# Escherichia coli ndh – Type II NADH:quinone oxidoreductase

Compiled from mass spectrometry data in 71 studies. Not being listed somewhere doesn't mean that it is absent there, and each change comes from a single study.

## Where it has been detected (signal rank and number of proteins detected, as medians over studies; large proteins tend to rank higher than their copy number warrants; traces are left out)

• cultured cells (Escherichia coli with Escherichia virus T7)  #220 of 2700 (1 study)
• cultured cells (Escherichia coli with Escherichia phage hildybeyeler)  #390 of 2400 (1 study)
• cultured cells (Escherichia coli with Piromyces finnis)  #390 of 1600 (1 study)
• cultured cells  #420 of 1700 (58 studies, middle half 240 to 620)
• biofilm  #620 of 2100 (2 studies, 610 to 630)
• adhered cells  #660 of 1000 (1 study)
• SNU-C5 cells (Homo sapiens with Escherichia coli)  #4600 of 9100 (1 study)

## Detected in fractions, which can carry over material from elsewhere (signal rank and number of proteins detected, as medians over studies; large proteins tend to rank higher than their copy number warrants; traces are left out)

• cultured cells, membrane vesicles, gradient fraction 5  #7 of 2000 (1 study)
• cultured cells, membrane vesicles, gradient fraction 4  #7 of 2000 (1 study)
• cultured cells, membrane vesicles, gradient fraction 3  #13 of 1600 (1 study)
• cultured cells, membrane vesicles, gradient fraction 6  #15 of 2000 (1 study)
• cultured cells, membrane vesicles, gradient fraction 7  #35 of 2000 (1 study)
• cultured cells, membrane vesicles, gradient fraction 11  #35 of 1900 (1 study)
• cultured cells, membrane vesicles, gradient fraction 2  #24 of 760 (1 study)
• cultured cells, membranes  #38 of 1600 (2 studies, 20 to 57)
• cultured cells, Tris/Triton X-100-soluble fraction  #37 of 820 (1 study)
• cultured cells, Tris/SDS-soluble fraction  #37 of 650 (1 study)
• cultured cells, membrane vesicles, gradient fraction 8  #90 of 2000 (1 study)
• cultured cells, 30S ribosomal particles  #79 of 1000 (1 study)
• cultured cells, 40S particles  #98 of 1000 (1 study)
• cultured cells, 50S ribosomal particles  #92 of 860 (1 study)
• cultured cells, 20S particles  #120 of 1100 (1 study)
• cultured cells, insoluble fraction  #260 of 1900 (3 studies, 200 to 470)
• cultured cells, protein aggregates  #440 of 2400 (1 study)
• cultured cells, OOPS interphase  #300 of 1100 (1 study)

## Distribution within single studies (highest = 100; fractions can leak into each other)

• fractions of cultured cells: membrane vesicles, gradient fraction 4 100, membrane vesicles, gradient fraction 3 79, membrane vesicles, gradient fraction 5 74, membrane vesicles, gradient fraction 2 51, down to membrane vesicles 23
• fractions of cultured cells: Tris/Triton X-100-soluble fraction 100, Tris/SDS-soluble fraction 75, Tris-soluble fraction 1

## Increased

• soft HA gel (44 Pa) vs stiffer HA gel (2 kPa), in Escherichia coli K-12 cells adhered for 3 h to hyaluronic acid hydrogels: 1.7x (n=3)
• editing-deficient IleRS vs wild-type IleRS, both with clpB deletion and valine added, in Escherichia coli K-12 cells: 1.7x (n=4)
• valine added vs no addition, editing-deficient IleRS with clpB deletion, in Escherichia coli K-12 cells: 1.5x (n=4)
• norvaline added vs no addition, editing-deficient IleRS with clpB deletion, in Escherichia coli K-12 cells: 1.5x (n=4)
• periplasmic hGH production (DsbA signal peptide) vs empty vector, in Escherichia coli W3110 Δrha cells carrying a rhamnose-inducible expression vector, grown in LB: 2.2x (n=3)
• periplasmic hGH production (Hbp signal peptide) vs empty vector, in Escherichia coli W3110 Δrha cells carrying a rhamnose-inducible expression vector, grown in LB: 2.9x (n=3)
• periplasmic hGH production (OmpA signal peptide) vs empty vector, in Escherichia coli W3110 Δrha cells carrying a rhamnose-inducible expression vector, grown in LB: 3.3x (n=3)
• aerobic vs anaerobic growth, wild type, in uropathogenic Escherichia coli CFT073 cells grown in MOPS glucose minimal medium: 3x (n=3)
• aerobic vs anaerobic growth, wild type, in Escherichia coli K-12 MG1655 cells grown in MOPS glucose minimal medium: 3.2x (n=3)
• 45 min outgrowth vs stationary phase (0 min), in Escherichia coli K-12 cells growing in LB: 6.2x (n=2)
• 90 min outgrowth vs stationary phase (0 min), in Escherichia coli K-12 cells growing in LB: 9.4x (n=2)
• early stationary phase vs exponential phase, in Escherichia coli K-12 DH5α cells grown in M9LB medium: 1.6x (n=3)
• lon E240K suppressor vs rnpA49 parent, both at 30 C, in Escherichia coli K-12 MG1655 cultures: 1.4x (n=2)
• lon E240K suppressor vs rnpA49 parent, both at 40 C, in Escherichia coli K-12 MG1655 cultures: 1.5x (n=2)
• 2,2'-dipyridyl (iron chelation) vs no chelator, in tusA deletion, in Escherichia coli BW25113 cells grown anaerobically in LB with nitrate: 1.9x (n=3)
• corramycin (0.125x MIC) vs DMSO, in Escherichia coli ATCC 25922 cells grown in LB to early stationary phase: 1.5x (n=4)
• evolved K4Me1 vs K4e parental strain, during mevalonate production, in engineered formatotrophic Escherichia coli K4 strains carrying the mevalonate pathway plasmid: 2x (n=4)
• evolved K4Me2 vs K4e parental strain, during mevalonate production, in engineered formatotrophic Escherichia coli K4 strains carrying the mevalonate pathway plasmid: 1.6x (n=4)
• glucose plus casamino acids vs glucose only, strain LY177, in Escherichia coli cells grown in M9 minimal medium: 1.9x (n=3)
• Resc4 expression vs natural metC expression, in soluble fraction of E. coli delta metC cells grown in minimal medium to stationary phase: 1.8x (n=3)
• EPEC-0 infection (2 h) vs uninfected, in human SNU-C5 colorectal cancer cells: 3.6x (n=2)
• EPEC-1 infection (2 h) vs uninfected, in human SNU-C5 colorectal cancer cells: 14x (n=2)
• EPEC-2 infection (2 h) vs uninfected, in human SNU-C5 colorectal cancer cells: 12x (n=2)
• EPEC-1 TirAA infection (2 h) vs uninfected, in human SNU-C5 colorectal cancer cells: 17x (n=2)

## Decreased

• L31 deletion vs wild type, in Escherichia coli K-12 MG1655 cells: 1.5x (n=3)
• exponential phase vs lag phase, in Escherichia coli K-12 DH5α cells grown in M9LB medium: 1.4x (n=3)
• 0.95 mM glyphosate from start (chronic) vs vehicle control, in Escherichia coli K-12 MG1655 cultures in minimal medium: 1.9x (n=3)
• 0.95 mM glyphosate added at 4 h (acute) vs vehicle control, in Escherichia coli K-12 MG1655 cultures in minimal medium: 1.6x (n=3)
• evolved K4Me2 vs K4e parental strain, in engineered formatotrophic Escherichia coli K4 strains: 1.7x (n=3)
• strain LY177 vs strain BW25113, both in glucose, in Escherichia coli cells grown in M9 minimal medium: 1.7x (n=3)

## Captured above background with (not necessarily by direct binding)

• SecY-SPA pull-down vs control pull-down, in anti-FLAG pull-downs of peptidisc-reconstituted membrane proteome from Escherichia coli K-12 cells: 4.1x (n=3)

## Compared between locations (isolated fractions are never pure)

• Tris/Triton X-100-soluble fraction vs Tris-soluble fraction, in Escherichia coli K-12 MG1655 cells grown in LB to early stationary phase: 280x higher (n=3)
• Tris/SDS-soluble fraction vs Tris-soluble fraction, in Escherichia coli K-12 MG1655 cells grown in LB to early stationary phase: 140x higher (n=3)